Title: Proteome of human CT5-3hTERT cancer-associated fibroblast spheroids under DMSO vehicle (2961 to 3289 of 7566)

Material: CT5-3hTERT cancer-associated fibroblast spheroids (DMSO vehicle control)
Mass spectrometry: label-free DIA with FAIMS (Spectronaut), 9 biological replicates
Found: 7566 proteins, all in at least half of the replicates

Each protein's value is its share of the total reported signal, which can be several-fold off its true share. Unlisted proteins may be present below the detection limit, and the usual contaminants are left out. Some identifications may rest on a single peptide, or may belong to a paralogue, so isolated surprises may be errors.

Rank	Gene name	Description	Share (ppm)
2961	DDAH2	Putative hydrolase DDAH2	27
2962	PBRM1	Protein polybromo-1	27
2963	IL16	Pro-interleukin-16	27
2964	VMP1	Vacuole membrane protein 1	27
2965	DNMT1	DNA (cytosine-5)-methyltransferase 1	27
2966	BAG3	BAG family molecular chaperone regulator 3	27
2967	HSD17B7	3-keto-steroid reductase/17-beta-hydroxysteroid dehydrogenase 7	27
2968	BCAT1	Branched-chain-amino-acid aminotransferase, cytosolic	27
2969	MRPS18B	Small ribosomal subunit protein mS40	27
2970	STX7	Syntaxin-7	27
2971	OTUD6B	Deubiquitinase OTUD6B	27
2972	PITHD1	PITH domain-containing protein 1	27
2973	FUCA1	Tissue alpha-L-fucosidase	27
2974	PCDHGC3	Protocadherin gamma-C3	27
2975	HMGB3	High mobility group protein B3	26
2976	TTYH3	Protein tweety homolog 3	26
2977	HBS1L	HBS1-like protein	26
2978	SPATA20	Spermatogenesis-associated protein 20	26
2979	DGUOK	Deoxyguanosine kinase, mitochondrial	26
2980	SMARCE1	SWI/SNF-related matrix-associated actin-dependent regulator of chromatin subfamily E member 1	26
2981	SNX4	Sorting nexin-4	26
2982	TMOD1	Tropomodulin-1	26
2983	SUPT6H	Transcription elongation factor SPT6	26
2984	CBL	E3 ubiquitin-protein ligase CBL	26
2985	MRPS17	Small ribosomal subunit protein uS17m	26
2986	MAP2K4	Dual specificity mitogen-activated protein kinase kinase 4	26
2987	RBBP9	Serine hydrolase RBBP9	26
2988	OSBPL5	Oxysterol-binding protein-related protein 5	26
2989	MARK2	Serine/threonine-protein kinase MARK2	26
2990	CLCC1	Chloride channel CLIC-like protein 1	26
2991	PYCR3	Pyrroline-5-carboxylate reductase 3	26
2992	NECTIN2	Nectin-2	26
2993	ADNP	Activity-dependent neuroprotector homeobox protein	26
2994	ZC3H11A	Zinc finger CCCH domain-containing protein 11A	26
2995	LARP4B	La-related protein 4B	26
2996	FRMD8	FERM domain-containing protein 8	26
2997	HIKESHI	Protein Hikeshi	26
2998	RAB4B	Ras-related protein Rab-4B	26
2999	PTBP3	Polypyrimidine tract-binding protein 3	26
3000	ZHX2	Zinc fingers and homeoboxes protein 2	26
3001	SLC44A1	Choline transporter-like protein 1	26
3002	NUBP1	Cytosolic Fe-S cluster assembly factor NUBP1	26
3003	ATG16L1	Autophagy-related protein 16-1	26
3004	METTL1	tRNA (guanine-N(7)-)-methyltransferase	26
3005	GNB1L	Guanine nucleotide-binding protein subunit beta-like protein 1	26
3006	DHX33	ATP-dependent RNA helicase DHX33	26
3007	TMSB4X	Thymosin beta-4	26
3008	PWP1	Periodic tryptophan protein 1 homolog	26
3009	RFC4	Replication factor C subunit 4	26
3010	HECTD3	E3 ubiquitin-protein ligase HECTD3	26
3011	XPC	DNA repair protein complementing XP-C cells	26
3012	HSPA13	Heat shock 70 kDa protein 13	26
3013	HPCAL1	Hippocalcin-like protein 1	26
3014	TSSC4	U5 small nuclear ribonucleoprotein TSSC4	26
3015	SEL1L	Protein sel-1 homolog 1	26
3016	GGA3	ADP-ribosylation factor-binding protein GGA3	26
3017	CHD8	Chromodomain-helicase-DNA-binding protein 8	26
3018	ATXN2	Ataxin-2	26
3019	FYTTD1	UAP56-interacting factor	26
3020	LYPLAL1	Lysophospholipase-like protein 1	26
3021	MPV17	Mitochondrial inner membrane protein Mpv17	26
3022	MRPS33	Small ribosomal subunit protein mS33	26
3023	ARF5	ADP-ribosylation factor 5	26
3024	AGO2	Protein argonaute-2	26
3025	RAB8B	Ras-related protein Rab-8B	26
3026	ASCC1	Activating signal cointegrator 1 complex subunit 1	26
3027	HNRNPLL	Heterogeneous nuclear ribonucleoprotein L-like	26
3028	P3H4	Endoplasmic reticulum protein SC65	26
3029	RAB5A	Ras-related protein Rab-5A	26
3030	HDAC7	Histone deacetylase 7	26
3031	CBX1	Chromobox protein homolog 1	26
3032	CHP1	Calcineurin B homologous protein 1	26
3033	DNAJB12	DnaJ homolog subfamily B member 12	26
3034	RGS10	Regulator of G-protein signaling 10	26
3035	USP19	Ubiquitin carboxyl-terminal hydrolase 19	26
3036	TBC1D9B	TBC1 domain family member 9B	26
3037	ARRB1	Beta-arrestin-1	26
3038	SELENOF	Selenoprotein F	26
3039	PAPSS2	Bifunctional 3'-phosphoadenosine 5'-phosphosulfate synthase 2	25
3040	UBE4B	Ubiquitin conjugation factor E4 B	25
3041	MT-CO3	Cytochrome c oxidase subunit 3	25
3042	NSFL1C	NSFL1 cofactor p47	25
3043	BRPF1	Peregrin	25
3044	NCOA5	Nuclear receptor coactivator 5	25
3045	FXR2	RNA-binding protein FXR2	25
3046	FOXRED1	FAD-dependent oxidoreductase domain-containing protein 1	25
3047	UTP4	U3 small nucleolar RNA-associated protein 4 homolog	25
3048	GTF2A2	Transcription initiation factor IIA subunit 2	25
3049	PTGR2	Prostaglandin reductase 2	25
3050	KIDINS220	Kinase D-interacting substrate of 220 kDa	25
3051	RBM22	Pre-mRNA-splicing factor RBM22	25
3052	CDC34	Ubiquitin-conjugating enzyme E2 R1	25
3053	MIOS	GATOR2 complex protein MIOS	25
3054	INTS11	Integrator complex subunit 11	25
3055	PTPN9	Tyrosine-protein phosphatase non-receptor type 9	25
3056	ALPL	Alkaline phosphatase, tissue-nonspecific isozyme	25
3057	NOP14	Nucleolar protein 14	25
3058	DOCK1	Dedicator of cytokinesis protein 1	25
3059	SMARCC1	SWI/SNF complex subunit SMARCC1	25
3060	PHC2	Polyhomeotic-like protein 2	25
3061	TOM1L2	TOM1-like protein 2	25
3062	GOLGA3	Golgin subfamily A member 3	25
3063	NUP188	Nucleoporin NUP188	25
3064	CHUK	Inhibitor of nuclear factor kappa-B kinase subunit alpha	25
3065	GRIPAP1	GRIP1-associated protein 1	25
3066	SLC35E1	Solute carrier family 35 member E1	25
3067	MACROD1	ADP-ribose glycohydrolase MACROD1	25
3068	HABP4	Intracellular hyaluronan-binding protein 4	25
3069	TBC1D22A	TBC1 domain family member 22A	25
3070	TOLLIP	Toll-interacting protein	25
3071	LRRC40	Leucine-rich repeat-containing protein 40	25
3072	PPAN	Suppressor of SWI4 1 homolog	25
3073	GNPAT	Dihydroxyacetone phosphate acyltransferase	25
3074	ADSS1	Adenylosuccinate synthetase isozyme 1	25
3075	FAS	Tumor necrosis factor receptor superfamily member 6	25
3076	GALT	Galactose-1-phosphate uridylyltransferase	25
3077	RBM15B	Putative RNA-binding protein 15B	25
3078	TMEM147	BOS complex subunit TMEM147	25
3079	INTS3	Integrator complex subunit 3	25
3080	PRNP	Major prion protein	25
3081	FUCA2	Plasma alpha-L-fucosidase	25
3082	SQLE	Squalene monooxygenase	25
3083	SHC1	SHC-transforming protein 1	25
3084	LDB1	LIM domain-binding protein 1	25
3085	RAI1	Retinoic acid-induced protein 1	25
3086	IGSF8	Immunoglobulin superfamily member 8	25
3087	POM121C	Nuclear envelope pore membrane protein POM 121C	25
3088	TMEM209	Transmembrane protein 209	25
3089	PHF14	PHD finger protein 14	25
3090	INPP5A	Inositol polyphosphate-5-phosphatase A	25
3091	KIAA2013	Uncharacterized protein KIAA2013	25
3092	CCDC134	Coiled-coil domain-containing protein 134	25
3093	CLPB	Mitochondrial disaggregase	25
3094	HDHD5	Haloacid dehalogenase-like hydrolase domain-containing 5	25
3095	SERPINB9	Serpin B9	25
3096	AFDN	Afadin	25
3097	CDK2	Cyclin-dependent kinase 2	25
3098	DCAKD	Dephospho-CoA kinase domain-containing protein	25
3099	LIPA	Lysosomal acid lipase/cholesteryl ester hydrolase	25
3100	SAP30BP	SAP30-binding protein	25
3101	H3-7	Histone H3-7	25
3102	MTG1	Mitochondrial ribosome-associated GTPase 1	25
3103	FIBP	Acidic fibroblast growth factor intracellular-binding protein	25
3104	ELP3	Elongator complex protein 3	25
3105	CAMK2G	Calcium/calmodulin-dependent protein kinase type II subunit gamma	25
3106	IQSEC2	IQ motif and SEC7 domain-containing protein 2	25
3107	MMAA	Methylmalonic aciduria type A protein, mitochondrial	24
3108	ABCB8	Mitochondrial potassium channel ATP-binding subunit	24
3109	TP53BP2	Apoptosis-stimulating of p53 protein 2	24
3110	TMEM181	Transmembrane protein 181	24
3111	PYCR2	Pyrroline-5-carboxylate reductase 2	24
3112	GTF2B	Transcription initiation factor IIB	24
3113	IKBKE	Inhibitor of nuclear factor kappa-B kinase subunit epsilon	24
3114	RICTOR	Rapamycin-insensitive companion of mTOR	24
3115	KDM3B	Lysine-specific demethylase 3B	24
3116	ZSWIM8	Zinc finger SWIM domain-containing protein 8	24
3117	TIMM50	Mitochondrial import inner membrane translocase subunit TIM50	24
3118	TRIP4	Activating signal cointegrator 1	24
3119	TCF25	Ribosome quality control complex subunit TCF25	24
3120	TFIP11	Tuftelin-interacting protein 11	24
3121	ROCK1	Rho-associated protein kinase 1	24
3122	FIS1	Mitochondrial fission 1 protein	24
3123	ARHGAP35	Rho GTPase-activating protein 35	24
3124	VCPIP1	Deubiquitinating protein VCPIP1	24
3125	PDCD4	Programmed cell death protein 4	24
3126	MAP3K20	Mitogen-activated protein kinase kinase kinase 20	24
3127	MCAM	Cell surface glycoprotein MUC18	24
3128	VPS33B	Vacuolar protein sorting-associated protein 33B	24
3129	ARHGEF17	Rho guanine nucleotide exchange factor 17	24
3130	UTP20	Small subunit processome component 20 homolog	24
3131	UCHL5	Ubiquitin carboxyl-terminal hydrolase isozyme L5	24
3132	PUS7	Pseudouridylate synthase 7 homolog	24
3133	GGT7	Glutathione hydrolase 7	24
3134	AMFR	E3 ubiquitin-protein ligase AMFR	24
3135	CDC73	Parafibromin	24
3136	POLB	DNA polymerase beta	24
3137	VPS41	Vacuolar protein sorting-associated protein 41 homolog	24
3138	IGF2BP1	Insulin-like growth factor 2 mRNA-binding protein 1	24
3139	GULP1	PTB domain-containing engulfment adapter protein 1	24
3140	BIRC6	Dual E2 ubiquitin-conjugating enzyme/E3 ubiquitin-protein ligase BIRC6	24
3141	YAP1	Transcriptional coactivator YAP1	24
3142	ASAP1	Arf-GAP with SH3 domain, ANK repeat and PH domain-containing protein 1	24
3143	ELMOD2	ELMO domain-containing protein 2	24
3144	PIGT	GPI-anchor transamidase component PIGT	24
3145	DDX49	Probable ATP-dependent RNA helicase DDX49	24
3146	SURF6	Surfeit locus protein 6	24
3147	DAZAP1	DAZ-associated protein 1	24
3148	GTF3C5	General transcription factor 3C polypeptide 5	24
3149	NF1	Neurofibromin	24
3150	CHAMP1	Chromosome alignment-maintaining phosphoprotein 1	24
3151	WDR13	WD repeat-containing protein 13	24
3152	COMMD2	COMM domain-containing protein 2	24
3153	MLF2	Myeloid leukemia factor 2	24
3154	TAOK3	Serine/threonine-protein kinase TAO3	24
3155	RING1	E3 ubiquitin-protein ligase RING1	24
3156	STRN3	Striatin-3	24
3157	ATP2C1	Calcium-transporting ATPase type 2C member 1	24
3158	GABPA	GA-binding protein alpha chain	24
3159	PXK	PX domain-containing protein kinase-like protein	24
3160	CUL4A	Cullin-4A	24
3161	AHR	Aryl hydrocarbon receptor	24
3162	LANCL2	LanC-like protein 2	24
3163	SCYL2	SCY1-like protein 2	24
3164	GFM2	Ribosome-releasing factor 2, mitochondrial	24
3165	SMAD4	Mothers against decapentaplegic homolog 4	24
3166	MTA1	Metastasis-associated protein MTA1	24
3167	ARG1	Arginase-1	24
3168	SCD	Stearoyl-CoA desaturase	24
3169	NR3C1	Glucocorticoid receptor	24
3170	IMPDH1	Inosine-5'-monophosphate dehydrogenase 1	23
3171	CEP41	Centrosomal protein of 41 kDa	23
3172	LPXN	Leupaxin	23
3173	MSH2	DNA mismatch repair protein Msh2	23
3174	AVL9	Late secretory pathway protein AVL9 homolog	23
3175	ASCC2	Activating signal cointegrator 1 complex subunit 2	23
3176	FKBP11	Peptidyl-prolyl cis-trans isomerase FKBP11	23
3177	PPIL3	Peptidyl-prolyl cis-trans isomerase-like 3	23
3178	MYEF2	Myelin expression factor 2	23
3179	WDR33	pre-mRNA 3' end processing protein WDR33	23
3180	SENP3	Sentrin-specific protease 3	23
3181	EPN1	Epsin-1	23
3182	WASF2	Actin-binding protein WASF2	23
3183	RAB43	Ras-related protein Rab-43	23
3184	PSIP1	PC4 and SFRS1-interacting protein	23
3185	EXOC5	Exocyst complex component 5	23
3186	FLAD1	FAD synthase	23
3187	SMDT1	Essential MCU regulator, mitochondrial	23
3188	MTMR2	Phosphatidylinositol-3,5-bisphosphate 3-phosphatase MTMR2	23
3189	BMP2K	BMP-2-inducible protein kinase	23
3190	DIP2B	Disco-interacting protein 2 homolog B	23
3191	MCM2	DNA replication licensing factor MCM2	23
3192	SUGP2	SURP and G-patch domain-containing protein 2	23
3193	ALKBH5	RNA demethylase ALKBH5	23
3194	C1R	Complement C1r subcomponent	23
3195	CMC1	COX assembly mitochondrial protein homolog	23
3196	TRIM21	E3 ubiquitin-protein ligase TRIM21	23
3197	UBB/UBC	Polyubiquitin-B	23
3198	TRAPPC6B	Trafficking protein particle complex subunit 6B	23
3199	CDK1	Cyclin-dependent kinase 1	23
3200	POLR2K	DNA-directed RNA polymerases I, II, and III subunit RPABC4	23
3201	PHIP	PH-interacting protein	23
3202	MPDU1	Mannose-P-dolichol utilization defect 1 protein	23
3203	DIS3L2	DIS3-like exonuclease 2	23
3204	CTDP1	RNA polymerase II subunit A C-terminal domain phosphatase	23
3205	FAM114A2	Protein FAM114A2	23
3206	MYH4	Myosin-4	23
3207	LSM14A	Protein LSM14 homolog A	23
3208	DAD1	Dolichyl-diphosphooligosaccharide--protein glycosyltransferase subunit DAD1	23
3209	EIF1B/EIF1	Eukaryotic translation initiation factor 1b	23
3210	TRIP11	Thyroid receptor-interacting protein 11	23
3211	STON1	Stonin-1	23
3212	OR1M1	Olfactory receptor 1M1	23
3213	FAF1	FAS-associated factor 1	23
3214	GOLIM4	Golgi integral membrane protein 4	23
3215	GNPTAB	N-acetylglucosamine-1-phosphotransferase subunits alpha/beta	23
3216	WTAP	Pre-mRNA-splicing regulator WTAP	23
3217	ABCB6	ATP-binding cassette sub-family B member 6	23
3218	PBDC1	Protein PBDC1	23
3219	SCARB1	Scavenger receptor class B member 1	23
3220	HDHD2	Haloacid dehalogenase-like hydrolase domain-containing protein 2	23
3221	XAB2	Pre-mRNA-splicing factor SYF1	23
3222	TAPT1	Transmembrane anterior posterior transformation protein 1 homolog	23
3223	SRRM1	Serine/arginine repetitive matrix protein 1	23
3224	NSA2	Ribosome biogenesis protein NSA2 homolog	23
3225	UTP3	Something about silencing protein 10	23
3226	AGO1	Protein argonaute-1	23
3227	ZC3H15	Zinc finger CCCH domain-containing protein 15	23
3228	OCRL	Inositol polyphosphate 5-phosphatase OCRL	23
3229	LYZ	Lysozyme C	23
3230	CTTNBP2NL	CTTNBP2 N-terminal-like protein	23
3231	HDAC1	Histone deacetylase 1	23
3232	USP24	Ubiquitin carboxyl-terminal hydrolase 24	22
3233	ACTR10	Actin-related protein 10	22
3234	ABT1	Activator of basal transcription 1	22
3235	SEH1L	Nucleoporin SEH1	22
3236	THUMPD3	tRNA (guanine(6)-N(2))-methyltransferase THUMP3	22
3237	ZBTB14	Zinc finger and BTB domain-containing protein 14	22
3238	H1-1	Histone H1.1	22
3239	EXOSC5	Exosome complex component RRP46	22
3240	ARMT1	Damage-control phosphatase ARMT1	22
3241	PDE5A	cGMP-specific 3',5'-cyclic phosphodiesterase	22
3242	MTMR1	Phosphatidylinositol-3-phosphate phosphatase MTMR1	22
3243	PFKFB3	6-phosphofructo-2-kinase/fructose-2,6-bisphosphatase 3	22
3244	AFAP1	Actin filament-associated protein 1	22
3245	RRP15	RRP15-like protein	22
3246	MRPS25	Small ribosomal subunit protein mS25	22
3247	SMNDC1	Survival of motor neuron-related-splicing factor 30	22
3248	ARID5B	AT-rich interactive domain-containing protein 5B	22
3249	DST	Dystonin	22
3250	ASNS	Asparagine synthetase [glutamine-hydrolyzing]	22
3251	SEPTIN6	Septin-6	22
3252	MRPL57	Large ribosomal subunit protein mL63	22
3253	MFF	Mitochondrial fission factor	22
3254	TNFAIP2	Tumor necrosis factor alpha-induced protein 2	22
3255	NOB1	RNA-binding protein NOB1	22
3256	NCDN	Neurochondrin	22
3257	DHRSX	Polyprenol dehydrogenase	22
3258	FBXL18	F-box/LRR-repeat protein 18	22
3259	DIDO1	Death-inducer obliterator 1	22
3260	AZGP1	Zinc-alpha-2-glycoprotein	22
3261	SUMO2	Small ubiquitin-related modifier 2	22
3262	MAEA	E3 ubiquitin-protein transferase MAEA	22
3263	MAPKAPK2	MAP kinase-activated protein kinase 2	22
3264	POLR3A	DNA-directed RNA polymerase III subunit RPC1	22
3265	PLCD1	1-phosphatidylinositol 4,5-bisphosphate phosphodiesterase delta-1	22
3266	COG4	Conserved oligomeric Golgi complex subunit 4	22
3267	STEAP3	Metalloreductase STEAP3	22
3268	LAMA3	Laminin subunit alpha-3	22
3269	IGFBP3	Insulin-like growth factor-binding protein 3	22
3270	NTAN1	Protein N-terminal asparagine amidohydrolase	22
3271	ALDH3A2	Aldehyde dehydrogenase family 3 member A2	22
3272	NLE1	Notchless protein homolog 1	22
3273	CUL7	Cullin-7	22
3274	KDM2A	Lysine-specific demethylase 2A	22
3275	KRI1	Protein KRI1 homolog	22
3276	SLAIN2	SLAIN motif-containing protein 2	22
3277	PIP4K2B	Phosphatidylinositol 5-phosphate 4-kinase type-2 beta	22
3278	CPS1	Carbamoyl-phosphate synthase [ammonia], mitochondrial	22
3279	ARL8A	ADP-ribosylation factor-like protein 8A	22
3280	KHDRBS3	KH domain-containing, RNA-binding, signal transduction-associated protein 3	22
3281	UBE3C	Ubiquitin-protein ligase E3C	22
3282	PRRC2B	Protein PRRC2B	22
3283	MARCKS	Myristoylated alanine-rich C-kinase substrate	22
3284	RPRD1B	Regulation of nuclear pre-mRNA domain-containing protein 1B	22
3285	MRPL34	Large ribosomal subunit protein bL34m	22
3286	OSTF1	Osteoclast-stimulating factor 1	22
3287	LSG1	Large subunit GTPase 1 homolog	22
3288	TEAD1	Transcriptional enhancer factor TEF-1	22
3289	MAP7D1	MAP7 domain-containing protein 1	22